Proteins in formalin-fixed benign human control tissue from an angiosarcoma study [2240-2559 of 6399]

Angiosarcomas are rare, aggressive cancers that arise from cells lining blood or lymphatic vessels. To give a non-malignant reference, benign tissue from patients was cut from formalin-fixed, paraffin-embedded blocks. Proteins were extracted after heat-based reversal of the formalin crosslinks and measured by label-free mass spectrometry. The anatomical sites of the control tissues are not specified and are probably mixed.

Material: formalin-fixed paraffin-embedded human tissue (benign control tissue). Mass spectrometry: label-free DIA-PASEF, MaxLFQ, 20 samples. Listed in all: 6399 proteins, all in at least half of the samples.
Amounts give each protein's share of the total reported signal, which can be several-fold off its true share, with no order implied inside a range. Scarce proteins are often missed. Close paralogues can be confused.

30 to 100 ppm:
gene	protein name
AARSD1	Alanyl-tRNA editing protein Aarsd1
ABHD10	Palmitoyl-protein thioesterase ABHD10, mitochondrial
ABHD16A	Phosphatidylserine lipase ABHD16A
ACE	Angiotensin-converting enzyme
ACOX1	Peroxisomal acyl-coenzyme A oxidase 1
ADAM10	Disintegrin and metalloproteinase domain-containing protein 10
ADISSP	Adipose-secreted signaling protein
ADRM1	Proteasomal ubiquitin receptor ADRM1
AGK	Acylglycerol kinase, mitochondrial
AGO1	Protein argonaute-1
AGPAT1	1-acyl-sn-glycerol-3-phosphate acyltransferase alpha
ALDOC	Fructose-bisphosphate aldolase C
ALG2	Alpha-1,3/1,6-mannosyltransferase ALG2
ALG5	Dolichyl-phosphate beta-glucosyltransferase
AP1S1	AP-1 complex subunit sigma-1A
AP3S1	AP-3 complex subunit sigma-1
APIP	Methylthioribulose-1-phosphate dehydratase
APPL2	DCC-interacting protein 13-beta
ARAP1	Arf-GAP with Rho-GAP domain, ANK repeat and PH domain-containing protein 1
ARFGAP2	ADP-ribosylation factor GTPase-activating protein 2
ARFGAP3	ADP-ribosylation factor GTPase-activating protein 3
ARFIP1	Arfaptin-1
ARGLU1	Arginine and glutamate-rich protein 1
ARPIN	Arpin
ARRB1	Beta-arrestin-1
ASB6	Ankyrin repeat and SOCS box protein 6
ASL	Argininosuccinate lyase
ASMTL	Probable bifunctional dTTP/UTP pyrophosphatase/methyltransferase protein
ATAD1	Outer mitochondrial transmembrane helix translocase
ATL1	Atlastin-1
ATP5MK	ATP synthase F(0) complex subunit k, mitochondrial
ATXN2L	Ataxin-2-like protein
BRCC3	Lys-63-specific deubiquitinase BRCC36
BST2	Bone marrow stromal antigen 2
BTF3	Transcription factor BTF3
C11orf54	Ester hydrolase C11orf54
CACHD1	VWFA and cache domain-containing protein 1
CACYBP	Calcyclin-binding protein
CARD19	Caspase recruitment domain-containing protein 19
CARM1	Histone-arginine methyltransferase CARM1
CASK	Peripheral plasma membrane protein CASK
CASP1	Caspase-1
CBFB	Core-binding factor subunit beta
CCDC22	Coiled-coil domain-containing protein 22
CCDC47	PAT complex subunit CCDC47
CD2AP	CD2-associated protein
CD81	CD81 antigen
CDK5RAP3	CDK5 regulatory subunit-associated protein 3
CELF1	CUGBP Elav-like family member 1
CFL2	Cofilin-2
CHP1	Calcineurin B homologous protein 1
CHTOP	Chromatin target of PRMT1 protein
CLCC1	Chloride channel CLIC-like protein 1
CMPK2	UMP-CMP kinase 2, mitochondrial
COL16A1	Collagen alpha-1(XVI) chain
COL8A2	Collagen alpha-2(VIII) chain
COLEC12	Collectin-12
COMMD2	COMM domain-containing protein 2
COPS7B	COP9 signalosome complex subunit 7b
COPZ1	Coatomer subunit zeta-1
COPZ2	Coatomer subunit zeta-2
COX6B1	Cytochrome c oxidase subunit 6B1
CPNE2	Copine-2
CPT1A	Carnitine O-palmitoyltransferase 1, liver isoform
CPXM1	Probable carboxypeptidase X1
CRAT	Carnitine O-acetyltransferase
CUL1	Cullin-1
CYBC1	Cytochrome b-245 chaperone 1
CYGB	Cytoglobin
CYP27A1	Sterol 26-hydroxylase, mitochondrial
DAPK3	Death-associated protein kinase 3
DCK	Deoxycytidine kinase
DDAH1	N(G),N(G)-dimethylarginine dimethylaminohydrolase 1
DGLUCY	D-glutamate cyclase, mitochondrial
DIABLO	Diablo IAP-binding mitochondrial protein
DIAPH2	Protein diaphanous homolog 2
DIS3	Exosome complex exonuclease RRP44
DNAJA3	DnaJ homolog subfamily A member 3, mitochondrial
DNAJC1	DnaJ homolog subfamily C member 1
DNAJC10	DnaJ homolog subfamily C member 10
DNAJC3	DnaJ homolog subfamily C member 3
DOCK9	Dedicator of cytokinesis protein 9
DR1	Protein Dr1
ECE1	Endothelin-converting enzyme 1
ECPAS	Proteasome adapter and scaffold protein ECM29
EDC4	Enhancer of mRNA-decapping protein 4
EIF2B1	Translation initiation factor eIF2B subunit alpha
EIF2B2	Translation initiation factor eIF2B subunit beta
EIF2B4	Translation initiation factor eIF2B subunit delta
EIF2B5	Translation initiation factor eIF2B subunit epsilon
EIF3M	Eukaryotic translation initiation factor 3 subunit M
EIF5B	Eukaryotic translation initiation factor 5B
EMC3	ER membrane protein complex subunit 3
EMILIN2	EMILIN-2
EPS15	Epidermal growth factor receptor substrate 15
ERC1	ELKS/Rab6-interacting/CAST family member 1
ERH	Enhancer of rudimentary homolog
EXOC2	Exocyst complex component 2
EXOC3	Exocyst complex component 3
EXOC4	Exocyst complex component 4
EXOC8	Exocyst complex component 8
FARP1	FERM, ARHGEF and pleckstrin domain-containing protein 1
FBLIM1	Filamin-binding LIM protein 1
FCGR1A	High affinity immunoglobulin gamma Fc receptor I
FECH	Ferrochelatase, mitochondrial
FEN1	Flap endonuclease 1
FHL3	Four and a half LIM domains protein 3
FIP1L1	Pre-mRNA 3'-end-processing factor FIP1
FKBP7	Peptidyl-prolyl cis-trans isomerase FKBP7
FMNL1	Formin-like protein 1
GALNT2	Polypeptide N-acetylgalactosaminyltransferase 2
GAPVD1	GTPase-activating protein and VPS9 domain-containing protein 1
GFM1	Elongation factor G, mitochondrial
GHITM	Growth hormone-inducible transmembrane protein
GIT1	ARF GTPase-activating protein GIT1
GNAO1	Guanine nucleotide-binding protein G(o) subunit alpha
GOLGA3	Golgin subfamily A member 3
GORASP2	Golgi reassembly-stacking protein 2
GP1BB	Platelet glycoprotein Ib beta chain
GPC1	Glypican-1
GPKOW	G-patch domain and KOW motifs-containing protein
GSTM1	Glutathione S-transferase Mu 1
GTF2F2	General transcription factor IIF subunit 2
GYS1	Glycogen [starch] synthase, muscle
HABP2	Factor VII-activating protease
HDHD5	Haloacid dehalogenase-like hydrolase domain-containing 5
HIP1	Huntingtin-interacting protein 1
HK3	Hexokinase-3
HLA-DPA1	HLA class II histocompatibility antigen, DP alpha 1 chain
HMBS	Porphobilinogen deaminase
HMGN1	Non-histone chromosomal protein HMG-14
HPR	Haptoglobin-related protein
HSPA12A	Heat shock 70 kDa protein 12A
HSPH1	Heat shock protein 105 kDa
HVCN1	Voltage-gated hydrogen channel 1
IGFALS	Insulin-like growth factor-binding protein complex acid labile subunit
IGFBP5	Insulin-like growth factor-binding protein 5
IGHV1-69	Immunoglobulin heavy variable 1-69
IGHV3-64D	Immunoglobulin heavy variable 3-64D
IGKV2-28/IGKV2D-28	Immunoglobulin kappa variable 2-28
IKBKB	Inhibitor of nuclear factor kappa-B kinase subunit beta
INPP5D	Phosphatidylinositol 3,4,5-trisphosphate 5-phosphatase 1
IRAK4	Interleukin-1 receptor-associated kinase 4
IRF3	Interferon regulatory factor 3
ISG15	Ubiquitin-like protein ISG15
ISLR	Immunoglobulin superfamily containing leucine-rich repeat protein
KDSR	3-ketodihydrosphingosine reductase
KPNA1	Importin subunit alpha-5
KPNA4	Importin subunit alpha-3
KRT17	Keratin, type I cytoskeletal 17
L3HYPDH	Trans-3-hydroxy-L-proline dehydratase
LAMA2	Laminin subunit alpha-2
LARP1	La-related protein 1
LRRFIP2	Leucine-rich repeat flightless-interacting protein 2
LRRK1	Leucine-rich repeat serine/threonine-protein kinase 1
LSM14A	Protein LSM14 homolog A
LSM4	U6 snRNA-associated Sm-like protein LSm4
LSM6	U6 snRNA-associated Sm-like protein LSm6
LSS	Lanosterol synthase
LTBP4	Latent-transforming growth factor beta-binding protein 4
LZIC	Protein LZIC
MAN1A1	Mannosyl-oligosaccharide 1,2-alpha-mannosidase IA
MAP1A	Microtubule-associated protein 1A
MAP4K4	Mitogen-activated protein kinase kinase kinase kinase 4
MARK3	MAP/microtubule affinity-regulating kinase 3
MBOAT7	Membrane-bound acylglycerophosphatidylinositol O-acyltransferase MBOAT7
MGAT1	Alpha-1,3-mannosyl-glycoprotein 2-beta-N-acetylglucosaminyltransferase
MPDU1	Mannose-P-dolichol utilization defect 1 protein
MRPL3	Large ribosomal subunit protein uL3m
MRPL38	Large ribosomal subunit protein mL38
MRRF	Ribosome-recycling factor, mitochondrial
MTREX	Exosome RNA helicase MTR4
MVD	Diphosphomevalonate decarboxylase
MYH14	Myosin-14
MYO1F	Unconventional myosin-If
NAA50	N-alpha-acetyltransferase 50
NADK2	NAD kinase 2, mitochondrial
NAT10	RNA cytidine acetyltransferase
NCF2	Neutrophil cytosol factor 2
NDRG2	Protein NDRG2
NDUFA5	NADH dehydrogenase [ubiquinone] 1 alpha subcomplex subunit 5
NDUFB11	NADH dehydrogenase [ubiquinone] 1 beta subcomplex subunit 11, mitochondrial
NDUFB6	NADH dehydrogenase [ubiquinone] 1 beta subcomplex subunit 6
NEGR1	Neuronal growth regulator 1
NHERF1	Na(+)/H(+) exchange regulatory cofactor NHE-RF1
NHLRC2	NHL repeat-containing protein 2
NIF3L1	NIF3-like protein 1
NIT1	Deaminated glutathione amidase
NLN	Neurolysin, mitochondrial
NPTN	Neuroplastin
NQO1	NAD(P)H dehydrogenase [quinone] 1
NQO2	Ribosyldihydronicotinamide dehydrogenase [quinone]
NUP107	Nuclear pore complex protein Nup107
NUP205	Nuclear pore complex protein Nup205
NUP98	Nuclear pore complex protein Nup98-Nup96
OAS3	2'-5'-oligoadenylate synthase 3
OGA	Protein O-GlcNAcase
OMD	Osteomodulin
PADI2	Protein-arginine deiminase type-2
PCNP	PEST proteolytic signal-containing nuclear protein
PDCD5	Programmed cell death protein 5
PDE12	2',5'-phosphodiesterase 12
PDHX	Pyruvate dehydrogenase protein X component, mitochondrial
PDK1	[Pyruvate dehydrogenase (acetyl-transferring)] kinase isozyme 1, mitochondrial
PDK3	[Pyruvate dehydrogenase (acetyl-transferring)] kinase isozyme 3, mitochondrial
PFAS	Phosphoribosylformylglycinamidine synthase
PFDN5	Prefoldin subunit 5
PGAM5	Serine/threonine-protein phosphatase PGAM5, mitochondrial
PHF6	PHD finger protein 6
PIP4K2C	Phosphatidylinositol 5-phosphate 4-kinase type-2 gamma
PITPNA	Phosphatidylinositol transfer protein alpha isoform
PITRM1	Presequence protease, mitochondrial
PKN2	Serine/threonine-protein kinase N2
PLOD2	Procollagen-lysine,2-oxoglutarate 5-dioxygenase 2
PLPP3	Phospholipid phosphatase 3
PMPCA	Mitochondrial-processing peptidase subunit alpha
PMPCB	Mitochondrial-processing peptidase subunit beta
PNPT1	Polyribonucleotide nucleotidyltransferase 1, mitochondrial
POLR2E	DNA-directed RNA polymerases I, II, and III subunit RPABC1
PPIG	Peptidyl-prolyl cis-trans isomerase G
PPIH	Peptidyl-prolyl cis-trans isomerase H
PPM1A	Protein phosphatase 1A
PPP2R1B	Serine/threonine-protein phosphatase 2A 65 kDa regulatory subunit A beta isoform
PPP4C	Serine/threonine-protein phosphatase 4 catalytic subunit
PRP4K	Serine/threonine-protein kinase PRP4 homolog
PRPF3	U4/U6 small nuclear ribonucleoprotein Prp3
PRPF40A	Pre-mRNA-processing factor 40 homolog A
PRRX1	Paired mesoderm homeobox protein 1
PRUNE1	Exopolyphosphatase PRUNE1
PTGDS	Prostaglandin-H2 D-isomerase
PTK2	Focal adhesion kinase 1
PTK7	Inactive tyrosine-protein kinase 7
PYGM	Glycogen phosphorylase, muscle form
RAB3GAP2	Rab3 GTPase-activating protein non-catalytic subunit
RAB4A	Ras-related protein Rab-4A
RANBP3	Ran-binding protein 3
RBM12	RNA-binding protein 12
RBM25	RNA-binding protein 25
RDH14	Retinol dehydrogenase 14
RENBP	N-acylglucosamine 2-epimerase
RER1	Protein RER1
RFTN1	Raftlin
RHOT1	Mitochondrial Rho GTPase 1
RIPOR1	Rho family-interacting cell polarization regulator 1
RNASE4	Ribonuclease 4
ROCK1	Rho-associated protein kinase 1
RPF2	Ribosome production factor 2 homolog
RTCA	RNA 3'-terminal phosphate cyclase
SAR1B	Small COPII coat GTPase SAR1B
SCAMP2	Secretory carrier-associated membrane protein 2
SCFD1	Sec1 family domain-containing protein 1
SCYL1	N-terminal kinase-like protein
SDCBP	Syntenin-1
SEC24B	Protein transport protein Sec24B
SELENOM	Selenoprotein M
SELENOP	Selenoprotein P
SEPTIN10	Septin-10
SFRP2	Secreted frizzled-related protein 2
SFXN1	Sideroflexin-1
SH3GLB2	Endophilin-B2
SH3KBP1	SH3 domain-containing kinase-binding protein 1
SHFL	Shiftless antiviral inhibitor of ribosomal frameshifting protein
SIGMAR1	Sigma non-opioid intracellular receptor 1
SKIC2	Superkiller complex protein 2
SKP1	S-phase kinase-associated protein 1
SLC27A1	Long-chain fatty acid transport protein 1
SLC9A9	Sodium/hydrogen exchanger 9
SLFN5	Schlafen family member 5
SLIRP	SRA stem-loop-interacting RNA-binding protein, mitochondrial
SLMAP	Sarcolemmal membrane-associated protein
SMAP	Small acidic protein
SMAP1	Stromal membrane-associated protein 1
SMYD5	Protein-lysine N-trimethyltransferase SMYD5
SNX4	Sorting nexin-4
SPG11	Spatacsin
SRP72	Signal recognition particle subunit SRP72
SRPX2	Sushi repeat-containing protein SRPX2
SSH3	Protein phosphatase Slingshot homolog 3
STEAP4	Metalloreductase STEAP4
STIM1	Stromal interaction molecule 1
SUPT5H	Transcription elongation factor SPT5
SYNE3	Nesprin-3
TAOK3	Serine/threonine-protein kinase TAO3
TBC1D24	TBC1 domain family member 24
TBL1XR1	F-box-like/WD repeat-containing protein TBL1XR1
TBL2	Transducin beta-like protein 2
TCEAL3	Transcription elongation factor A protein-like 3
TIMM44	Mitochondrial import inner membrane translocase subunit TIM44
TMCO1	Calcium load-activated calcium channel
TMED1	Transmembrane emp24 domain-containing protein 1
TMEM126A	Transmembrane protein 126A
TMOD1	Tropomodulin-1
TNFAIP2	Tumor necrosis factor alpha-induced protein 2
TRAM1	Translocating chain-associated membrane protein 1
TRAPPC4	Trafficking protein particle complex subunit 4
TRIM21	E3 ubiquitin-protein ligase TRIM21
TRIM47	E3 ubiquitin-protein ligase TRIM47
TRIOBP	TRIO and F-actin-binding protein
TXNRD2	Thioredoxin reductase 2, mitochondrial
UBA5	Ubiquitin-like modifier-activating enzyme 5
UBA6	Ubiquitin-like modifier-activating enzyme 6
UBE2Z	Ubiquitin-conjugating enzyme E2 Z
UBQLN4	Ubiquilin-4
UCHL5	Ubiquitin carboxyl-terminal hydrolase isozyme L5
UFM1	Ubiquitin-fold modifier 1
UNC45A	Protein unc-45 homolog A
USP15	Ubiquitin carboxyl-terminal hydrolase 15
VPS11	Vacuolar protein sorting-associated protein 11 homolog
VPS13C	Intermembrane lipid transfer protein VPS13C
VPS18	Vacuolar protein sorting-associated protein 18 homolog
WASHC5	WASH complex subunit 5
WDR18	WD repeat-containing protein 18
WDR26	WD repeat-containing protein 26
WIPI2	WD repeat domain phosphoinositide-interacting protein 2
WNK1	Serine/threonine-protein kinase WNK1
WRNIP1	ATPase WRNIP1
XRN2	5'-3' exoribonuclease 2
YTHDF3	YTH domain-containing family protein 3
ZNF324	Zinc finger protein 324A
ZRANB2	Zinc finger Ran-binding domain-containing protein 2